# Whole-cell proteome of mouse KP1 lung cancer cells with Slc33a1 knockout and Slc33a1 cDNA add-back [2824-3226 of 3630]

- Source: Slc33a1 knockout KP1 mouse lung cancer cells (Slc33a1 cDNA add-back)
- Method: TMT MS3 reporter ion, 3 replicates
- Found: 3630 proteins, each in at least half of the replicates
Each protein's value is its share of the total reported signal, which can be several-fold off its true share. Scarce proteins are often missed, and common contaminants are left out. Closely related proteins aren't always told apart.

rank,gene,description,amount (ppm)
2824,Npm3,Nucleoplasmin-3,40
2825,Csrp1,Cysteine and glycine-rich protein 1,40
2826,Snx21,Sorting nexin-21,40
2827,Cox7a2,"Cytochrome c oxidase subunit 7A2, mitochondrial",40
2828,Mboat7,Membrane-bound acylglycerophosphatidylinositol O-acyltransferase MBOAT7,40
2829,Wdr43,WD repeat-containing protein 43,40
2830,Col4a1,Collagen alpha-1(IV) chain,39
2831,Isca2,"Iron-sulfur cluster assembly 2 homolog, mitochondrial",39
2832,Mrps21,Small ribosomal subunit protein bS21m,39
2833,Phldb1,Pleckstrin homology-like domain family B member 1,39
2834,Eif2b3,"Eukaryotic translation initiation factor 2B, subunit 3",39
2835,Qki,KH domain-containing RNA-binding protein QKI,39
2836,Armc1,Armadillo repeat-containing protein 1,39
2837,Slco4a1,Solute carrier organic anion transporter family member 4A1,39
2838,Psen1,Presenilin-1,39
2839,Gmeb2,Glucocorticoid modulatory element-binding protein 2,39
2840,Mta3,Metastasis-associated protein MTA3,39
2841,Rnps1,RNA-binding protein with serine-rich domain 1,39
2842,Arfip1,Arfaptin-1,39
2843,Tes3-ps,DCN1-like protein,39
2844,Glyr1,Glyoxylate reductase 1 homolog,39
2845,Casp6,Caspase-6,39
2846,Ccnb1,G2/mitotic-specific cyclin-B1,39
2847,Rpa3,Replication protein A 14 kDa subunit,39
2848,Cope,Coatomer subunit epsilon,39
2849,Brca1,Breast cancer type 1 susceptibility protein homolog,39
2850,Cars2,"Probable cysteine--tRNA ligase, mitochondrial",39
2851,Mtch1,Mitochondrial carrier homolog 1,39
2852,Snrpb2,U2 small nuclear ribonucleoprotein B'',39
2853,Exosc7,Exosome complex exonuclease RRP42,39
2854,Smn1,Survival motor neuron protein,39
2855,Ndufa6,NADH dehydrogenase [ubiquinone] 1 alpha subcomplex subunit 6,38
2856,Dhx37,DEAH (Asp-Glu-Ala-His) box polypeptide 37,38
2857,Nup43,Nucleoporin Nup43,38
2858,Ptms,Parathymosin,38
2859,Sde2,Splicing regulator SDE2,38
2860,Neu1,Sialidase-1,38
2861,Pus1,Pseudouridylate synthase 1 homolog,38
2862,Rheb,GTP-binding protein Rheb,38
2863,Rab4b,Ras-related protein Rab-4B,38
2864,Bola2,BolA-like protein 2,38
2865,Gpr89,Golgi pH regulator,38
2866,Pik3c2a,Phosphatidylinositol-4-phosphate 3-kinase,38
2867,Arpc5l,Actin-related protein 2/3 complex subunit 5-like protein,38
2868,Tars3,"Threonine--tRNA ligase 2, cytoplasmic",38
2869,Tra2a,Transformer-2 protein homolog alpha,38
2870,Trip6,Thyroid receptor-interacting protein 6,38
2871,Spg21,Maspardin,38
2872,Eif2b5,Translation initiation factor eIF2B subunit epsilon,38
2873,Capns1,Calpain small subunit 1,38
2874,Foxk1,Forkhead box protein K1,38
2875,Nop9,Nucleolar protein 9,38
2876,Maea,E3 ubiquitin-protein transferase MAEA,38
2877,Prpsap2,Phosphoribosyl pyrophosphate synthase-associated protein 2,38
2878,Chst14,Carbohydrate sulfotransferase 14,38
2879,Tbcb,Tubulin-folding cofactor B,38
2880,Nme1,Nucleoside diphosphate kinase A,38
2881,Nif3l1,NIF3-like protein 1,37
2882,Shc1,SHC-transforming protein 1,37
2883,Wdr77,Methylosome protein WDR77,37
2884,Q91WE4,UPF0729 protein C18orf32 homolog,37
2885,Gpam,"Glycerol-3-phosphate acyltransferase 1, mitochondrial",37
2886,Dhx40,Probable ATP-dependent RNA helicase DHX40,37
2887,Map7d1,MAP7 domain-containing protein 1,37
2888,Plpp3,Phospholipid phosphatase 3,37
2889,Gng12,Guanine nucleotide-binding protein subunit gamma,37
2890,Mrps18a,"28S ribosomal protein S18a, mitochondrial",37
2891,Vamp5,Vesicle-associated membrane protein 5,37
2892,Aacs,Acetoacetyl-CoA synthetase,37
2893,Foxk2,Forkhead box protein K2,37
2894,Eml4,Echinoderm microtubule-associated protein-like 4,37
2895,Anp32a,Acidic leucine-rich nuclear phosphoprotein 32 family member A,37
2896,Slc44a1,Choline transporter-like protein 1,37
2897,Nfu1,"NFU1 iron-sulfur cluster scaffold homolog, mitochondrial",37
2898,Slc20a2,Sodium-dependent phosphate transporter 2,37
2899,Mad2l1,Mitotic spindle assembly checkpoint protein MAD2A,37
2900,Fgd3,"FYVE, RhoGEF and PH domain-containing protein 3",36
2901,Morc3,MORC family CW-type zinc finger protein 3,36
2902,Nfix,Nuclear factor 1,36
2903,Pitpnb,Phosphatidylinositol transfer protein beta isoform,36
2904,Acsf3,"Malonate--CoA ligase ACSF3, mitochondrial",36
2905,Vma22,Vacuolar ATPase assembly protein VMA22,36
2906,Rab3b,Ras-related protein Rab-3B,36
2907,Phf6,PHD finger protein 6,36
2908,Tmcc3,Transmembrane and coiled-coil domain protein 3,36
2909,S100a13,Protein S100-A13,36
2910,Anapc2,Anaphase-promoting complex subunit 2,36
2911,Stom,Stomatin,36
2912,Uxs1,UDP-glucuronic acid decarboxylase 1,36
2913,Ccdc90b,"Coiled-coil domain-containing protein 90B, mitochondrial",36
2914,Otud6b,Ubiquitinyl hydrolase 1,36
2915,Exoc1,Exocyst complex component 1,36
2916,Scamp1,Secretory carrier-associated membrane protein 1,35
2917,Rap1a,Ras-related protein Rap-1A,35
2918,Rad23a,UV excision repair protein RAD23 homolog A,35
2919,Rabep2,Rab GTPase-binding effector protein 2,35
2920,Abhd10,"Palmitoyl-protein thioesterase ABHD10, mitochondrial",35
2921,Bcs1l,Mitochondrial chaperone BCS1,35
2922,Timm10b,Mitochondrial import inner membrane translocase subunit Tim10 B,35
2923,Rrp9,U3 small nucleolar RNA-interacting protein 2,35
2924,Aprt,Adenine phosphoribosyltransferase,35
2925,Ppp1r8,Nuclear inhibitor of protein phosphatase 1,35
2926,Txn2,"Thioredoxin, mitochondrial",35
2927,Ino80,Chromatin-remodeling ATPase INO80,35
2928,Actr1a,Alpha-centractin,35
2929,Aak1,AP2-associated protein kinase 1,35
2930,2210016L21Rik,Protein CUSTOS,35
2931,Itsn2,Intersectin-2,35
2932,Cnot11,CCR4-NOT transcription complex subunit 11,35
2933,Pgrmc1,Membrane-associated progesterone receptor component 1,35
2934,Mtor,Serine/threonine-protein kinase mTOR,35
2935,Scd1,Acyl-CoA desaturase 1,35
2936,Gm13212,Predicted gene 13212,35
2937,Scyl1,N-terminal kinase-like protein,35
2938,Timp2,Metalloproteinase inhibitor 2,35
2939,Cops5,COP9 signalosome complex subunit 5,34
2940,Vps4b,Vacuolar protein sorting-associated protein 4B,34
2941,Mphosph10,U3 small nucleolar ribonucleoprotein protein MPP10,34
2942,Gss,Glutathione synthetase,34
2943,Vamp3,Vesicle-associated membrane protein 3,34
2944,Mrfap1,MORF4 family-associated protein 1,34
2945,Jak1,Tyrosine-protein kinase,34
2946,Gtf2e1,General transcription factor IIE subunit 1,34
2947,Akr7a2,Aflatoxin B1 aldehyde reductase member 2,34
2948,Dgke,Diacylglycerol kinase epsilon,34
2949,Rad18,E3 ubiquitin-protein ligase RAD18,34
2950,Efnb1,Ephrin-B1,34
2951,Fmnl1,Formin-like protein 1,34
2952,Ncbp2,Nuclear cap-binding protein subunit 2,34
2953,Med25,Mediator complex subunit 25,34
2954,Mipep,Mitochondrial intermediate peptidase,34
2955,Pin1,Peptidyl-prolyl cis-trans isomerase NIMA-interacting 1,34
2956,Eif2b1,Translation initiation factor eIF2B subunit alpha,34
2957,Diaph1,Protein diaphanous homolog 1,34
2958,Stx2,Syntaxin-2,34
2959,Slc9a1,Sodium/hydrogen exchanger 1,34
2960,Ergic3,Endoplasmic reticulum-Golgi intermediate compartment protein 3,34
2961,Rbm12,RNA-binding protein 12,34
2962,Fbln2,Fibulin-2,34
2963,Clns1a,"Chloride channel, nucleotide sensitive 1A",34
2964,Pias2,E3 SUMO-protein ligase PIAS2,33
2965,Mnat1,CDK-activating kinase assembly factor MAT1,33
2966,Smyd5,Protein-lysine N-trimethyltransferase SMYD5,33
2967,Dhcr24,Delta(24)-sterol reductase,33
2968,Vti1a,Vesicle transport through interaction with t-SNAREs homolog 1A,33
2969,Cotl1,Coactosin-like protein,33
2970,Rragc,Ras-related GTP-binding protein C,33
2971,Ppm1g,Protein phosphatase 1G,33
2972,Utp3,Something about silencing protein 10,33
2973,Med13,Mediator of RNA polymerase II transcription subunit 13,33
2974,Med10,Mediator of RNA polymerase II transcription subunit 10,33
2975,Itpr1,"Inositol 1,4,5-trisphosphate-gated calcium channel ITPR1",33
2976,Tspan31,Tetraspanin-31,33
2977,Cnot8,CCR4-NOT transcription complex subunit 8,33
2978,Usp33,Ubiquitin carboxyl-terminal hydrolase 33,33
2979,Parvb,Beta-parvin,33
2980,Dpy30,Protein dpy-30 homolog,33
2981,Bola3,BolA-like protein 3,33
2982,Pmm2,Phosphomannomutase 2,33
2983,Ttc1,Tetratricopeptide repeat protein 1,33
2984,Odr4,Protein odr-4 homolog,33
2985,Sbf1,Myotubularin-related protein 5,33
2986,Washc1,WASH complex subunit 1,33
2987,Rps28,Small ribosomal subunit protein eS28,33
2988,Ilk,Scaffold protein ILK,33
2989,Arglu1,Arginine and glutamate-rich protein 1,33
2990,Cdkn2b,Cyclin-dependent kinase 4 inhibitor B,33
2991,Bag1,BAG family molecular chaperone regulator 1,33
2992,Dnajc21,DnaJ homolog subfamily C member 21,32
2993,Mios,GATOR2 complex protein MIOS,32
2994,Prpf38a,Pre-mRNA-splicing factor 38A,32
2995,Hid1,Protein HID1,32
2996,Npnt,Nephronectin,32
2997,Snx7,Sorting nexin-7,32
2998,Cep170,Centrosomal protein of 170 kDa,32
2999,Nelfa,Negative elongation factor A,32
3000,Med28,Mediator of RNA polymerase II transcription subunit 28,32
3001,Tmem131,Transmembrane protein 131,32
3002,Mettl16,U6 small nuclear RNA (adenine-(43)-N(6))-methyltransferase,32
3003,Cox6b1,Cytochrome c oxidase subunit 6B1,32
3004,Cyth2,Cytohesin-2,32
3005,Ranbp9,Ran-binding protein 9,32
3006,Nde1,Nuclear distribution protein nudE homolog 1,32
3007,Ubtd2,Ubiquitin domain-containing protein 2,32
3008,Pik3r2,Phosphatidylinositol 3-kinase regulatory subunit beta,32
3009,Hexa,Beta-hexosaminidase subunit alpha,32
3010,Ttc39b,Tetratricopeptide repeat protein 39B,32
3011,Akr1c13,Aldo-keto reductase family 1 member C13,32
3012,Cnnm3,Metal transporter CNNM3,32
3013,Rrp1b,Ribosomal RNA processing protein 1 homolog B,32
3014,Q9D7E4,UPF0449 protein C19orf25 homolog,32
3015,Dnph1,5-hydroxymethyl-dUMP N-hydrolase,32
3016,Cenpv,Centromere protein V,32
3017,Fgfr1op2,FGFR1 oncogene partner 2 homolog,32
3018,Slc25a31,ADP/ATP translocase 4,32
3019,Erlec1,Endoplasmic reticulum lectin 1,32
3020,Eri1,3'-5' exoribonuclease 1,31
3021,Cdc40,Pre-mRNA-processing factor 17,31
3022,Lonp2,"Lon protease homolog 2, peroxisomal",31
3023,Mrpl43,"39S ribosomal protein L43, mitochondrial",31
3024,Sumf2,Inactive C-alpha-formylglycine-generating enzyme 2,31
3025,Lsm12,Protein LSM12,31
3026,Nbas,Neuroblastoma-amplified sequence,31
3027,Kmt2d,[Histone H3]-lysine(4) N-trimethyltransferase,31
3028,Dnajb4,DnaJ homolog subfamily B member 4,31
3029,Sema3c,Semaphorin-3C,31
3030,Ppp2r2a,Serine/threonine-protein phosphatase 2A 55 kDa regulatory subunit B alpha isoform,31
3031,Atp6ap1,V-type proton ATPase subunit S1,31
3032,Nsun5,28S rRNA (cytosine-C(5))-methyltransferase,31
3033,Mto1,"Protein MTO1 homolog, mitochondrial",31
3034,Pdcd11,Protein RRP5 homolog,31
3035,Ints8,Integrator complex subunit 8,31
3036,Papola,Poly(A) polymerase alpha,31
3037,Ndufb6,NADH dehydrogenase [ubiquinone] 1 beta subcomplex subunit 6,31
3038,Fam107b,Protein FAM107B,31
3039,Tcirg1,V-type proton ATPase subunit a,31
3040,Thumpd3,tRNA (guanine(6)-N(2))-methyltransferase THUMP3,31
3041,Znfx1,NFX1-type zinc finger-containing protein 1,31
3042,Ube2d2,Ubiquitin-conjugating enzyme E2 D2,31
3043,Wdr44,WD repeat-containing protein 44,31
3044,Dnlz,DNL-type zinc finger protein,31
3045,Klhdc4,Kelch domain-containing protein 4,31
3046,Fdxr,"NADPH:adrenodoxin oxidoreductase, mitochondrial",31
3047,Pals1,Protein PALS1,30
3048,Man2b1,Lysosomal alpha-mannosidase,30
3049,Polr2g,DNA-directed RNA polymerase II subunit RPB7,30
3050,Mix23,Protein MIX23,30
3051,Usp30,Ubiquitin carboxyl-terminal hydrolase 30,30
3052,Gpc1,Glypican-1,30
3053,Uhrf2,E3 ubiquitin-protein ligase UHRF2,30
3054,Mcts1,Malignant T-cell-amplified sequence 1,30
3055,Tmem9,Proton-transporting V-type ATPase complex assembly regulator TMEM9,30
3056,Slc2a1,"Solute carrier family 2, facilitated glucose transporter member 1",30
3057,Eif4enif1,Eukaryotic translation initiation factor 4E transporter,30
3058,Plpbp,Pyridoxal phosphate homeostasis protein,30
3059,Usp34,Ubiquitin carboxyl-terminal hydrolase 34,30
3060,Tmem63a,Mechanosensitive cation channel TMEM63A,30
3061,Wdr48,WD repeat-containing protein 48,30
3062,Chmp5,Charged multivesicular body protein 5,30
3063,Jmjd1c,Probable JmjC domain-containing histone demethylation protein 2C,30
3064,Lypla1,Acyl-protein thioesterase 1,30
3065,Arfrp1,ADP-ribosylation factor-related protein 1,30
3066,Hnrnph1,Heterogeneous nuclear ribonucleoprotein H,30
3067,Abhd11,sn-1-specific diacylglycerol lipase ABHD11,30
3068,Chd6,Chromodomain-helicase-DNA-binding protein 6,30
3069,Gkap1,G kinase-anchoring protein 1,30
3070,Dpp7,Dipeptidyl peptidase 2,30
3071,Vps28,Vacuolar protein sorting-associated protein 28 homolog,30
3072,Tsc22d1,TSC22 domain family protein 1,30
3073,Gabpa,GA-binding protein alpha chain,30
3074,Alkbh5,RNA demethylase ALKBH5,30
3075,Trip10,Cdc42-interacting protein 4,30
3076,Adipor1,Adiponectin receptor protein 1,30
3077,Sdhaf2,"Succinate dehydrogenase assembly factor 2, mitochondrial",30
3078,Mon2,Protein MON2 homolog,30
3079,Atp11c,Phospholipid-transporting ATPase,30
3080,Upf3b,UPF3 regulator of nonsense transcripts homolog B (yeast),29
3081,Bola1,BolA-like protein 1,29
3082,Stx4,Syntaxin-4,29
3083,Dcaf1,DDB1- and CUL4-associated factor 1,29
3084,Rasa3,Ras GTPase-activating protein 3,29
3085,Tfg,TFG protein,29
3086,Scd2,Stearoyl-CoA desaturase 2,29
3087,Mgme1,Mitochondrial genome maintenance exonuclease 1,29
3088,Abhd2,Monoacylglycerol lipase ABHD2,29
3089,St3gal6,"Type 2 lactosamine alpha-2,3-sialyltransferase",29
3090,Med6,Mediator of RNA polymerase II transcription subunit 6,29
3091,Twf1,Twinfilin-1,29
3092,Cirbp,Cold-inducible RNA-binding protein,29
3093,Ggcx,Vitamin K-dependent gamma-carboxylase,29
3094,Yy1,Transcriptional repressor protein YY1,29
3095,Serf2,Small EDRK-rich factor 2,29
3096,Lrrc8d,Volume-regulated anion channel subunit LRRC8D,29
3097,Brd9,Bromodomain-containing protein 9,29
3098,Slc25a20,Mitochondrial carnitine/acylcarnitine carrier protein,29
3099,Cxxc1,CXXC-type zinc finger protein 1,29
3100,Psme2,Proteasome activator complex subunit 2,29
3101,Bud31,Protein BUD31 homolog,29
3102,Arhgap45,Rho GTPase-activating protein 45,29
3103,Hsd17b7,3-keto-steroid reductase/17-beta-hydroxysteroid dehydrogenase 7,28
3104,Ist1,IST1 homolog,28
3105,Hexim1,Protein HEXIM1,28
3106,Pnkd,Probable hydrolase PNKD,28
3107,Kif21a,Kinesin-like protein KIF21A,28
3108,Mgrn1,E3 ubiquitin-protein ligase MGRN1,28
3109,Stn1,CST complex subunit STN1,28
3110,Sf3b5,Splicing factor 3B subunit 5,28
3111,Eva1b,Protein eva-1 homolog B,28
3112,Kif5c,Kinesin heavy chain isoform 5C,28
3113,Tst,Thiosulfate sulfurtransferase,28
3114,Wdr26,WD repeat-containing protein 26,28
3115,Edf1,Endothelial differentiation-related factor 1,28
3116,Max,Protein max,28
3117,Kntc1,Kinetochore-associated protein 1,28
3118,Pex11b,Peroxisomal membrane protein 11B,28
3119,Nsd2,Histone-lysine N-methyltransferase NSD2,28
3120,Lpcat1,Lysophosphatidylcholine acyltransferase 1,28
3121,Alg1,Chitobiosyldiphosphodolichol beta-mannosyltransferase,28
3122,Saraf,Store-operated calcium entry-associated regulatory factor,28
3123,Ccnd1,G1/S-specific cyclin-D1,28
3124,Fam20b,Glycosaminoglycan xylosylkinase,27
3125,Ciao2b,Cytosolic iron-sulfur assembly component 2B,27
3126,Knop1,Lysine-rich nucleolar protein 1,27
3127,Ccdc22,Coiled-coil domain-containing protein 22,27
3128,Afap1,Actin filament-associated protein 1,27
3129,Notch2,Neurogenic locus notch homolog protein 2,27
3130,Rnf2,E3 ubiquitin-protein ligase RING2,27
3131,Slc39a14,Metal cation symporter ZIP14,27
3132,Parva,Alpha-parvin,27
3133,Ppig,Peptidyl-prolyl cis-trans isomerase G,27
3134,Rmnd5a,E3 ubiquitin-protein ligase RMND5A,27
3135,Slc7a5,Large neutral amino acids transporter small subunit 1,27
3136,Diablo,Diablo IAP-binding mitochondrial protein,27
3137,Supt3,"SPT3, SAGA and STAGA complex component",27
3138,Crk,Adapter molecule crk,27
3139,Prps2,Ribose-phosphate pyrophosphokinase 2,27
3140,Tmed1,Transmembrane emp24 domain-containing protein 1,27
3141,Slirp,"SRA stem-loop-interacting RNA-binding protein, mitochondrial",27
3142,Ebag9,Receptor-binding cancer antigen expressed on SiSo cells,27
3143,Timm17a,Mitochondrial import inner membrane translocase subunit Tim17-A,27
3144,Tmem230,Transmembrane protein 230,27
3145,Mad1l1,Mitotic spindle assembly checkpoint protein MAD1,27
3146,Tmem209,Transmembrane protein 209,27
3147,Ndufa3,NADH dehydrogenase [ubiquinone] 1 alpha subcomplex subunit 3,27
3148,Mrpl47,Large ribosomal subunit protein uL29m,27
3149,Pbrm1,Protein polybromo-1,27
3150,Exoc2,Exocyst complex component 2,27
3151,Kif5a,Kinesin heavy chain isoform 5A,27
3152,Ttyh3,Protein tweety homolog 3,27
3153,Setd1a,Histone-lysine N-methyltransferase SETD1A,27
3154,Cc2d1b,Coiled-coil and C2 domain-containing protein 1B,27
3155,Adgrl2,Adhesion G protein-coupled receptor L2,27
3156,Pomgnt1,"Protein O-linked-mannose beta-1,2-N-acetylglucosaminyltransferase 1",27
3157,Cenpe,Centromere-associated protein E,27
3158,Ltn1,E3 ubiquitin-protein ligase listerin,27
3159,Trabd,TraB domain-containing protein,27
3160,Cers5,Ceramide synthase 5,26
3161,Trim56,E3 ubiquitin-protein ligase TRIM56,26
3162,Arsb,Arylsulfatase B,26
3163,Anxa7,Annexin,26
3164,Surf1,Surfeit locus protein 1,26
3165,Nars2,Asparaginyl-tRNA synthetase,26
3166,Sigirr,Single Ig IL-1-related receptor,26
3167,Igfbp3,Insulin-like growth factor-binding protein 3,26
3168,Gga3,ADP-ribosylation factor-binding protein GGA3,26
3169,Igbp1,Immunoglobulin-binding protein 1,26
3170,Ccdc86,Coiled-coil domain-containing protein 86,26
3171,Rad9a,Cell cycle checkpoint control protein RAD9A,26
3172,Naaa,N-acylethanolamine-hydrolyzing acid amidase,26
3173,Sh3bgrl,Adapter Sh3bgrl,26
3174,Plaur,Urokinase plasminogen activator surface receptor,26
3175,Bcas3,Breast carcinoma-amplified sequence 3 homolog,26
3176,Exosc1,Exosome complex component CSL4,26
3177,Dhrsx,Polyprenol dehydrogenase,26
3178,Impdh1,Inosine-5'-monophosphate dehydrogenase,26
3179,Rnf114,E3 ubiquitin-protein ligase RNF114,26
3180,Arid4a,AT-rich interactive domain-containing protein 4A,26
3181,Bap1,Ubiquitin carboxyl-terminal hydrolase BAP1,26
3182,Rab23,Ras-related protein Rab-23,26
3183,Gabpb1,GA-binding protein subunit beta-1,26
3184,Zfand5,AN1-type zinc finger protein 5,26
3185,Chtop,Chromatin target of PRMT1 protein,26
3186,Pol,Retrovirus-related Pol polyprotein,26
3187,Mttp,Microsomal triglyceride transfer protein large subunit,26
3188,Slc5a6,Sodium-dependent multivitamin transporter,25
3189,Psme3ip1,PSME3-interacting protein,25
3190,Mterf3,"Transcription termination factor 3, mitochondrial",25
3191,Cbx1,Chromobox protein homolog 1,25
3192,Rpp40,Ribonuclease P protein subunit p40,25
3193,Ccdc167,Coiled-coil domain-containing protein 167,25
3194,Larp4b,La-related protein 4B,25
3195,Ap2s1,AP-2 complex subunit sigma,25
3196,Dbi,Acyl-CoA-binding protein,25
3197,Lactb,"Serine beta-lactamase-like protein LACTB, mitochondrial",25
3198,Chmp2a,Charged multivesicular body protein 2a,25
3199,Ube2b,Ubiquitin-conjugating enzyme E2 B,25
3200,Toe1,Target of EGR1 protein 1,25
3201,Dtymk,Thymidylate kinase,25
3202,Cks2,Cyclin-dependent kinases regulatory subunit 2,25
3203,Dnttip1,Deoxynucleotidyltransferase terminal-interacting protein 1,25
3204,Pdcd4,Programmed cell death protein 4,25
3205,Tmem11,"Transmembrane protein 11, mitochondrial",25
3206,Prr12,Proline-rich protein 12,25
3207,Zdhhc6,Palmitoyltransferase ZDHHC6,25
3208,Nbn,Nibrin,25
3209,Cmss1,Protein CMSS1,25
3210,Sdcbp,Syntenin-1,25
3211,Smg8,Nonsense-mediated mRNA decay factor SMG8,25
3212,Ralgapb,Ral GTPase-activating protein subunit beta,25
3213,Timm29,Mitochondrial import inner membrane translocase subunit Tim29,25
3214,Xpo4,Exportin-4,25
3215,Fosl1,Fos-related antigen 1,25
3216,Sdf2l1,Stromal cell-derived factor 2-like protein 1,25
3217,Babam2,BRCA1-A complex subunit BRE,25
3218,Rps6ka3,Ribosomal protein S6 kinase alpha-3,25
3219,Mettl13,eEF1A lysine and N-terminal methyltransferase,25
3220,Rbpms,RNA-binding protein with multiple splicing,25
3221,Nhp2,H/ACA ribonucleoprotein complex subunit 2,25
3222,Pdss2,All trans-polyprenyl-diphosphate synthase PDSS2,25
3223,Hsdl1,Inactive hydroxysteroid dehydrogenase-like protein 1,25
3224,Itgb3,Integrin beta-3,25
3225,Cdk18,Cyclin-dependent kinase 18,25
3226,Chid1,Chitinase domain-containing protein 1,24